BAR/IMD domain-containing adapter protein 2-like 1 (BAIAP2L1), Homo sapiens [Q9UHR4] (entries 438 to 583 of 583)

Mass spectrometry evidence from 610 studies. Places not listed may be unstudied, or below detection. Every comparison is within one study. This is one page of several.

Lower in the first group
- H9 human embryonic stem cells differentiating into induced neurons by NGN2 induction; day 8 vs day 0 of neuronal differentiation: 16x (n=2)
- H9 human embryonic stem cells differentiating into induced neurons by NGN2 induction; day 10 vs day 0 of neuronal differentiation: 20x (n=2)
- H9 human embryonic stem cells differentiating into induced neurons by NGN2 induction; day 12 vs day 0 of neuronal differentiation: 22x (n=2)
- human iPSC-derived NGN2-induced glial-free excitatory neurons (igNeurons) differentiated from iPSCs; day 40 neurons vs undifferentiated iPSCs: 1.6x (n=3)
- human iPSC-derived cells carrying doxycycline-inducible NGN2, cultured feeder-free; day 7 of neuronal induction vs undifferentiated iPSCs: quantified only in iPSC (n=3)
- human iPSC-derived cells carrying doxycycline-inducible NGN2, cultured feeder-free; day 14 of neuronal induction vs undifferentiated iPSCs: quantified only in iPSC (n=3)
- human iPSC-derived cardiomyocytes; day 60 vs day 5 of maturation, cTnC D65A mutant: 7.8x (n=3)
- human iPSC-derived endothelial cells vs human induced pluripotent stem cells; iPSC-derived endothelial cells (day 21) vs undifferentiated iPSCs: 5.1x (n=3)
- human KOLF2.1J iPSCs differentiated into neurons in culture; day 3 of neuronal differentiation vs undifferentiated iPSCs: 2x (n=5)
- human KOLF2.1J iPSCs differentiated into neurons in culture; day 10 of neuronal differentiation vs undifferentiated iPSCs: quantified only in day 0 (n=5)
- human NGN3-inducible iPSC-derived neurons (NGN3m line) differentiated in culture; day 3 vs day 0 of doxycycline-induced NGN3 differentiation: 3.5x (n=3)
- human NGN3-inducible iPSC-derived neurons (NGN3m line) differentiated in culture; day 5 vs day 0 of doxycycline-induced NGN3 differentiation: quantified only in Day 0 (n=3)
- human NGN3-inducible iPSC-derived neurons (NGN3m line) differentiated in culture; day 5 vs day 3 of doxycycline-induced NGN3 differentiation: quantified only in Day 3 (n=3)
- human K562 chronic myeloid leukemia cells and their imatinib-resistant derivative ImR; imatinib-resistant ImR vs parental K562, both drug-free: 2.8x (n=4)
- human LNCaP cells; compound T (48 h) vs DMSO: 1.9x (n=3)
- membrane proteins from human lung adenocarcinoma cell lines; CL1-5 cell line vs CL1-0 cell line: quantified only in CL1-0 (n=3)
- early-stage non-small cell lung cancer tumours; large cell neuroendocrine carcinoma vs adenocarcinoma: 1.5x (n=10)
- human MCF7 breast cancer cells; tamoxifen-resistant (TAMR) vs parental, both serum-starved and unstimulated: 5.9x (n=3)
- human MCF7 breast cancer cells; tamoxifen-resistant (TAMR) cells with 4-hydroxytamoxifen vs parental cells in normal medium: 4.6x (n=3)
- human OE33 oesophageal adenocarcinoma cells; radioresistant OE33R vs parental radiosensitive OE33P: 2.2x (n=4)
- human OMM2.5 uveal melanoma cells expressing Cas9 with a doxycycline-inducible CDS2 sgRNA; doxycycline-induced CDS2 knockout vs DMSO vehicle: 1.6x (n=3)
- human PANC-1 pancreatic cancer cells; RMC-7977 (168 h) vs DMSO: 1.6x (n=3)
- in vitro differentiated human SGBS adipocytes; 10 µM TBBPS vs DMSO (4 days): quantified only in DMSO 4 days (n=4)
- human pluripotent stem cells differentiating into cerebral organoids; 4 days vs 0 min of differentiation: 1.4x (n=4)
- human pluripotent stem cells differentiating into cerebral organoids; 8 days vs 0 min of differentiation: 1.8x (n=4)
- human SW620 colorectal adenocarcinoma cells vs human SW480 colorectal adenocarcinoma cells; SW620 vs SW480 cells: 1.6x (n=3)

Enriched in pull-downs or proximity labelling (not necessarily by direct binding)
- streptavidin pull-downs from human 16HBE bronchial epithelial cells; CAR-BirA BioID vs control construct: 120x (n=4)
- PhastID proximity-labeling streptavidin pull-downs from human A549 cells; wild-type KRAS PhastID pull-down vs no-bait control: 26x (n=3)
- PhastID proximity-labeling streptavidin pull-downs from human A549 cells; KRAS G12C PhastID pull-down vs no-bait control: 25x (n=3)
- PhastID proximity-labeling streptavidin pull-downs from human A549 cells; KRAS G12D PhastID pull-down vs no-bait control: 15x (n=3)
- streptavidin pull-downs of biotinylated proteins from CD9-knockout human A549 lung epithelial cells; CD9-TurboID vs cytosolic TurboID, 240 min biotin: 140x (n=3)
- streptavidin pull-downs of biotinylated proteins from human T-REx Flp-In HEK293 cells expressing Flag-miniTurbo; miniTurbo-NEDD4-1 proximity labeling vs miniTurbo alone: quantified only in NEDD4-1 bait (n=2)
- BirA*-FLAG bait BioID streptavidin pull-downs from human Flp-In T-REx 293 cells; Kir2.1 wild-type BioID vs transmembrane control BioID: 4.2x (n=3)
- streptavidin pull-downs from human Flp-In T-REx HEK293 cells expressing BirA* fusion proteins, treated with tetracycline and biotin; EPHB6-BirA*-FLAG pull-down vs YFP-BirA*-FLAG control: 6.7x (n=3)
- streptavidin pull-downs of miniTurbo proximity labelling in human Flp-In T-REx 293 cells; LYN-miniTurbo pull-down vs GFP-miniTurbo, both DMSO: 3.2x (n=3)
- streptavidin pull-downs of biotinylated proteins from human Flp-In T-REx 293 cells expressing TurboID fusions; TurboID-TMEM192 vs cytosolic TurboID-NES, both after starvation and replenishment: 4x (n=3)
- anti-GFP BiCAP pull-downs from human HEK293T cells co-expressing V1 and V2 constructs; FAM134B BiCAP pull-down vs control vector pull-down: 2.3x (n=3)
- streptavidin pull-downs from human HEK293 T-REx cells expressing BirA*-FLAG fusions, induced with tetracycline and treated with biotin; EPHA2-BirA*-FLAG BioID vs YFP-BirA*-FLAG control: 5.2x (n=3)
- anti-AAK1 immunoprecipitates from human hTERT RPE1 cells; anti-AAK1 IP from wild-type vs AAK1 knockout cells: 10x (n=4)
- streptavidin pull-downs from a human pancreatic cell line (KP4, Suit-2 or h6c7) expressing BirA* constructs; BirA*-KRasG12V pull-down vs BirA* alone, cells on plastic dishes: 14x (n=3)
- anti-GFP nanobody pull-downs from nuclear extracts of human U2OS cells; YFP-PML pull-down vs wild-type control pull-down, both untreated: 3x (n=4)
- anti-GFP nanobody pull-downs from nuclear extracts of human U2OS cells; YFP-PML pull-down vs wild-type control pull-down, both treated with 1 uM arsenic for 2 h: quantified only in YFP-PML arsenic (n=4)
- anti-GFP pull-downs from human U2OS cells; GFP-VPS4a pull-down vs GFP control pull-down: quantified only in VPS4a bait (n=3)

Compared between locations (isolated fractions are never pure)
- Homo sapiens A549 cells; late vs early endosomes, infected without amphotericin B: 2.7x lower (n=3)
- Homo sapiens ascites; EV-rich SEC fraction vs bulk protein SEC fraction: 5.7x lower (n=12)
- archival FFPE triple-negative breast cancer tissue, laser-microdissected cellular neighborhoods; immune-enriched vs tumor-enriched cellular neighborhood: 3x lower (n=4)
- Homo sapiens; cancer-associated fibroblasts vs cancer cell lines: 4.6x lower (n=3)
- conditioned medium of human DiFi colorectal cancer cells grown in a 3D hollow-fiber bioreactor; heavy EVs vs small EVs: 9.2x lower (n=4)
- conditioned medium of human DiFi colorectal cancer cells grown in a 3D hollow-fiber bioreactor; non-vesicular fraction vs small EVs: quantified only in Small EVs (n=4)
- laser-microdissected epithelial cells from human fallopian tube lesions and high-grade serous carcinoma; FOXJ1-positive vs FOXJ1-negative epithelium: 1.6x higher (n=25)
- Homo sapiens; fibroblasts vs iPSCs: 4.5x lower (n=3)
- Homo sapiens; foreskin fibroblasts vs HS980 embryonic stem cells: 1.6x lower (n=3)
- human HEK293T cells expressing cleavable epitope-tagged REEP5; microsomes vs cell lysate: 1.5x lower (n=3)
- Homo sapiens; HT-29 cells vs iPSCs: 2.5x higher (n=3)
- Homo sapiens; KURAMOCHI vs OVSAHO cells: 1.6x lower (n=6)
- Homo sapiens; KURAMOCHI vs NIHOVCAR3 cells: 2.2x lower (n=6)
- Homo sapiens; KURAMOCHI vs CAOV3 cells: 2.6x lower (n=6)
- Homo sapiens; ductal organoids vs exocrine tissue: 2.9x higher (n=2)
- human SW480 colorectal cancer cells; small extracellular vesicles vs cell lysate: quantified only in SW480 sEV (n=3)
- human SW480 colorectal cancer cells; large extracellular vesicles vs cell lysate: quantified only in SW480 lEV (n=3)
- human SW620 colorectal cancer cells; small extracellular vesicles vs cell lysate: quantified only in SW620 sEV (n=3)
- human SW620 colorectal cancer cells; large extracellular vesicles vs cell lysate: quantified only in SW620 lEV (n=3)
- human SW620 colorectal cancer cells; small membrane-bound remnants vs cell lysate: quantified only in SW620 sMB-R (n=3)

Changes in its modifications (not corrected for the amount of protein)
- K155 acetylation (Q9UHR4): human HAP1 cells; MS-275 (3 µM, 24 h) vs untreated: 1.5x higher (n=3)
- S251 phosphorylation (Q9UHR4): human HaCaT cells; 10% serum (10 min) vs untreated: 69x lower (n=4)
- S251 and/or T252 phosphorylation (Q9UHR4): human HEK293 cells; 14H SGK inhibitor vs DMSO, both with IGF1: 1.9x lower (n=3)
- S255 phosphorylation (Q9UHR4): human ACHN kidney cancer cells with RICTOR shRNA vs human ACHN kidney cancer cells with scrambled shRNA; RICTOR shRNA vs scrambled shRNA, both not irradiated: 7.7x lower (n=4)
- S255 phosphorylation (Q9UHR4): human HEK293 cells; 14H SGK inhibitor vs DMSO, both with IGF1: 3.4x lower (n=3)
- S261 phosphorylation (Q9UHR4): human A549-ACE2 cells; SARS-CoV-2 infection (24 h) vs mock: 1.8x higher (n=3)
- S261 phosphorylation (Q9UHR4): human cardiac myocytes (HCM) in culture; 10% serum (10 min) vs untreated: 2.5x lower (n=4)
- S261 phosphorylation (Q9UHR4): human HaCaT cells; 10% serum (10 min) vs untreated: 1.9x lower (n=4)
- S261 phosphorylation (Q9UHR4): human HEK293 cells; 14H SGK inhibitor vs DMSO, both with IGF1: 2.9x lower (n=3)
- S261 phosphorylation (Q9UHR4): human foreskin fibroblast HFF-1 cells; monkeypox virus infection (12 h) vs mock: 1.7x lower (n=5)
- S261 phosphorylation (Q9UHR4): human MIA PaCa-2 cells; 10% serum (10 min) vs untreated: 1.9x lower (n=4)
- S261 phosphorylation (Q9UHR4): human ML-1 cells; 10% serum (10 min) vs untreated: 2.2x lower (n=4)
- S261 phosphorylation (Q9UHR4): human OVCAR5 ovarian cancer cells; cisplatin for 24 h vs untreated, V5 control cells: 2.3x higher (n=4)
- S261 phosphorylation (Q9UHR4): human OVCAR5 ovarian cancer cells; cisplatin for 24 h vs untreated, V5-CT45 cells: 4x higher (n=4)
- S261 phosphorylation (Q9UHR4): human RC-K8 lymphoma cell clones; ZNF217 knockout vs wild type: 2.2x higher (n=4)
- S261 phosphorylation (Q9UHR4): human RPE1 epithelial cells; DYRK1B-SFB overexpression (doxycycline, 36 h) vs DYRK1B control line: 1.7x lower (n=2)
- S261 phosphorylation (Q9UHR4): differentiated human SGBS adipocytes at day 12; 2 µM rosiglitazone vs solvent control: 7.6x lower (n=4)
- S261 phosphorylation (Q9UHR4): differentiated human SGBS adipocytes at day 12 vs human SGBS preadipocytes; differentiated adipocytes (solvent) vs preadipocytes: 4.2x lower (n=4)
- S261 phosphorylation (Q9UHR4): orthotopic xenograft tumours of human HPAF-II pancreatic cancer cells in NSG mice; ETC-159 (56 h) vs vehicle: 2.2x higher (n=5)
- S278 phosphorylation (Q9UHR4): human PANC-1 pancreatic carcinoma cells; vvDD-IL2 vaccinia virus infection vs mock: 1.9x lower (n=4)
- S278 phosphorylation (Q9UHR4): human pluripotent stem cells differentiating into cerebral organoids; 4 days vs 0 min of differentiation: 2.5x lower (n=4)
- S278 phosphorylation (Q9UHR4): human pluripotent stem cells differentiating into cerebral organoids; 8 days vs 0 min of differentiation: 2.8x lower (n=4)
- S317 phosphorylation (Q9UHR4): human ML-1 cells; 10% serum (10 min) vs untreated: 2.4x higher (n=4)
- S317 phosphorylation (Q9UHR4): human PANC-1 pancreatic carcinoma cells; vvDD-IL2 vaccinia virus infection vs mock: 2.1x higher (n=4)
- S329 and/or S331 and/or T334 phosphorylation (Q9UHR4): human U2OS cells; longdaysin (10 µM, 48 h) vs DMSO: 1.9x higher (n=3)
- S331 phosphorylation (Q9UHR4): human MM.1S multiple myeloma cells; 18 nM carfilzomib (24 h) vs DMSO: 8.4x lower (n=3)
- S331 phosphorylation (Q9UHR4): human PANC-1 pancreatic carcinoma cells; vvDD-IL2 vaccinia virus infection vs mock: 1.7x lower (n=4)
- S331 phosphorylation (Q9UHR4): differentiated human SGBS adipocytes at day 12 vs human SGBS preadipocytes; differentiated adipocytes (solvent) vs preadipocytes: 7x lower (n=4)
- S331 phosphorylation (Q9UHR4): human pluripotent stem cells differentiating into cerebral organoids; 4 days vs 0 min of differentiation: 1.4x lower (n=4)
- S331 phosphorylation (Q9UHR4): human pluripotent stem cells differentiating into cerebral organoids; 8 days vs 0 min of differentiation: 1.6x lower (n=4)
- S331 phosphorylation (Q9UHR4): human SU-DHL-4 cells; additional 10% serum (10 min) vs untreated: 39x lower (n=4)
- S354 phosphorylation (Q9UHR4): human 59M ovarian cancer cells; CT45 siRNA vs control siRNA, untreated: 2x lower (n=4)
- S354 phosphorylation (Q9UHR4): human 59M ovarian cancer cells; CT45 siRNA vs control siRNA, carboplatin: 2.1x lower (n=4)
- S354 phosphorylation (Q9UHR4): human A549-ACE2 cells; SARS-CoV-2 infection (24 h) vs mock: 2.2x lower (n=3)
- S354 phosphorylation (Q9UHR4): human foreskin fibroblast HFF-1 cells; monkeypox virus infection (24 h) vs mock: quantified only in MPXV 24 h (n=5)
- S354 phosphorylation (Q9UHR4): human PANC-1 pancreatic carcinoma cells; vvDD-IL2 vaccinia virus infection vs mock: 3x higher (n=4)
- S395 phosphorylation (Q9UHR4): human PANC-1 pancreatic carcinoma cells; vvDD-IL2 vaccinia virus infection vs mock: 1.5x lower (n=4)
- S414 phosphorylation (Q9UHR4): human cardiac myocytes (HCM) in culture; 10% serum (10 min) vs untreated: 2.2x lower (n=4)
- S414 phosphorylation (Q9UHR4): human HaCaT cells; 10% serum (10 min) vs untreated: 3.1x lower (n=4)
- S414 phosphorylation (Q9UHR4): human HCT116 cells; Salmonella infection (30 min) vs uninfected: 2.1x lower (n=3)
- S414 phosphorylation (Q9UHR4): human HCT116 cells; Salmonella infection (2 h) vs uninfected: 1.7x lower (n=3)
- S414 phosphorylation (Q9UHR4): human HEK293 cells; 14H SGK inhibitor vs DMSO, both with IGF1: 1.3x lower (n=3)
- S414 phosphorylation (Q9UHR4): human OVCAR5 ovarian cancer cells; cisplatin for 24 h vs untreated, V5 control cells: 2x lower (n=4)
- S414 phosphorylation (Q9UHR4): human RPE-1 retinal pigment epithelial cells; DYRK1A(WT)-SFB overexpression vs parental: 1.8x higher (n=4)
- S414 phosphorylation (Q9UHR4): human RPE-1 retinal pigment epithelial cells; kinase-dead DYRK1A(K188R)-SFB vs wild-type DYRK1A-SFB overexpression: 1.6x lower (n=4)
- S414 phosphorylation (Q9UHR4): differentiated human SGBS adipocytes at day 12 vs human SGBS preadipocytes; differentiated adipocytes (solvent) vs preadipocytes: 4.2x lower (n=4)
- S422 phosphorylation (Q9UHR4): human HaCaT cells; 10% serum (10 min) vs untreated: 4x lower (n=4)
- T248 phosphorylation (Q9UHR4): human BT-474 cells; 10% serum (10 min) vs untreated: 1.7x lower (n=4)
- T248 phosphorylation (Q9UHR4): human HaCaT cells; 10% serum (10 min) vs untreated: 2.1x lower (n=4)
- T252 phosphorylation (Q9UHR4): human SW-480 colorectal adenocarcinoma cells; LB-100 (4 µM, 12 h) vs untreated: 2x lower (n=4)
- T257 phosphorylation (Q9UHR4): human A549-ACE2 cells; SARS-CoV-2 infection (24 h) vs mock: 1.9x higher (n=3)
- T257 phosphorylation (Q9UHR4): human cardiac myocytes (HCM) in culture; 10% serum (10 min) vs untreated: 2.5x lower (n=4)
- T257 phosphorylation (Q9UHR4): human HaCaT cells; 10% serum (10 min) vs untreated: 1.9x lower (n=4)
- T257 phosphorylation (Q9UHR4): human HEK293 cells; 14H SGK inhibitor vs DMSO, both with IGF1: 3x lower (n=3)
- T257 phosphorylation (Q9UHR4): human foreskin fibroblast HFF-1 cells; monkeypox virus infection (12 h) vs mock: 1.6x lower (n=5)
- T257 phosphorylation (Q9UHR4): human MIA PaCa-2 cells; 10% serum (10 min) vs untreated: 1.9x lower (n=4)
- T257 phosphorylation (Q9UHR4): human ML-1 cells; 10% serum (10 min) vs untreated: 2.2x lower (n=4)
- T257 phosphorylation (Q9UHR4): human OVCAR5 ovarian cancer cells; cisplatin for 24 h vs untreated, V5 control cells: 2.3x higher (n=4)
- T257 phosphorylation (Q9UHR4): human OVCAR5 ovarian cancer cells; cisplatin for 24 h vs untreated, V5-CT45 cells: 4x higher (n=4)
- T257 phosphorylation (Q9UHR4): human RC-K8 lymphoma cell clones; ZNF217 knockout vs wild type: 2.5x higher (n=4)
- T257 phosphorylation (Q9UHR4): human RPE1 epithelial cells; DYRK1B-SFB overexpression (doxycycline, 36 h) vs DYRK1B control line: 1.6x lower (n=2)
- T257 phosphorylation (Q9UHR4): differentiated human SGBS adipocytes at day 12; 2 µM rosiglitazone vs solvent control: 7.6x lower (n=4)
- T257 phosphorylation (Q9UHR4): differentiated human SGBS adipocytes at day 12 vs human SGBS preadipocytes; differentiated adipocytes (solvent) vs preadipocytes: 2.8x lower (n=4)
- T276 phosphorylation (Q9UHR4): human 59M ovarian cancer cells; CT45 siRNA vs control siRNA, carboplatin: 1.8x lower (n=4)
- T276 phosphorylation (Q9UHR4): human pluripotent stem cells differentiating into cerebral organoids; 4 days vs 0 min of differentiation: 1.7x lower (n=4)
- T276 phosphorylation (Q9UHR4): human pluripotent stem cells differentiating into cerebral organoids; 8 days vs 0 min of differentiation: 2.2x lower (n=4)
- T334 phosphorylation (Q9UHR4): human PANC-1 pancreatic carcinoma cells; vvDD-IL2 vaccinia virus infection vs mock: 1.6x lower (n=4)
- T334 phosphorylation (Q9UHR4): human RC-K8 lymphoma cell clones; ZNF217 knockout vs wild type: 2.1x higher (n=4)
- T334 phosphorylation (Q9UHR4): human pluripotent stem cells differentiating into cerebral organoids; 4 days vs 0 min of differentiation: 1.9x lower (n=4)
- T334 phosphorylation (Q9UHR4): human pluripotent stem cells differentiating into cerebral organoids; 8 days vs 0 min of differentiation: 2.6x lower (n=4)
- T351 phosphorylation (Q9UHR4): human pluripotent stem cells differentiating into cerebral organoids; 8 days vs 0 min of differentiation: 1.5x lower (n=4)
- T412 phosphorylation (Q9UHR4): orthotopic xenograft tumours of human HPAF-II pancreatic cancer cells in NSG mice; ETC-159 (56 h) vs vehicle: 1.9x higher (n=5)
- T416 phosphorylation (Q9UHR4): differentiated human SGBS adipocytes at day 12 vs human SGBS preadipocytes; differentiated adipocytes (solvent) vs preadipocytes: 9.4x lower (n=4)
- T494 phosphorylation (Q9UHR4): human HaCaT cells; 10% serum (10 min) vs untreated: 2.7x higher (n=4)
- Y163 phosphotyrosine (Q9UHR4): orthotopic xenograft tumours of human HPAF-II pancreatic cancer cells in NSG mice; ETC-159 (56 h) vs vehicle: 2.7x higher (n=5)
- Y274 tyrosine phosphorylation (Q9UHR4): human DOHH2 B-cell lymphoma cells; CSK inhibitor (15 min) vs DMSO: 1.7x lower (n=3)
- Y274 tyrosine phosphorylation (Q9UHR4): human DOHH2 B-cell lymphoma cells; CSK inhibitor (120 min) vs DMSO: 2.8x lower (n=3)
- Y274 phosphorylation (Q9UHR4): human K562 chronic myeloid leukemia cells and their imatinib-resistant derivative ImR; imatinib-resistant ImR vs parental K562, both drug-free: 4x lower (n=4)
- Y274 phosphorylation (Q9UHR4): human pancreatic ductal adenocarcinoma cells; copanlisib plus subasumstat (24 h) vs vehicle control (24 h): 2.7x lower (n=3)
- Y274 phosphorylation (Q9UHR4): human RPE1 epithelial cells; DYRK1B-SFB overexpression (doxycycline, 36 h) vs DYRK1B control line: 1.4x lower (n=2)
- Y293 phosphorylation (Q9UHR4): human ML-1 cells; 10% serum (10 min) vs untreated: 2x lower (n=4)
- Y293 phosphotyrosine (Q9UHR4): orthotopic xenograft tumours of human HPAF-II pancreatic cancer cells in NSG mice; ETC-159 (56 h) vs vehicle: 2.2x higher (n=5)
- Y380 phosphotyrosine (Q9UHR4): orthotopic xenograft tumours of human HPAF-II pancreatic cancer cells in NSG mice; ETC-159 (56 h) vs vehicle: 2.3x higher (n=5)